== RHTO_02776 – Calcium-transporting ATPase, Rhodotorula toruloides ==

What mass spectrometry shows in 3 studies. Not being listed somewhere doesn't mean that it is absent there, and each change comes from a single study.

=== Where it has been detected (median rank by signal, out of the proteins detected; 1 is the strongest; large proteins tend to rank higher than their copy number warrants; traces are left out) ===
  cultured cells	#1200 of 2800 (3 studies, 830 to 1300)

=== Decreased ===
  Rhodotorula toruloides cells grown on xylose in batch bioreactors | 120 h stationary phase vs 48 h exponential phase | 1.9x (n=3)
  Rhodotorula toruloides cells grown on xylose in batch bioreactors | 168 h late stationary phase vs 48 h exponential phase | 1.9x (n=3)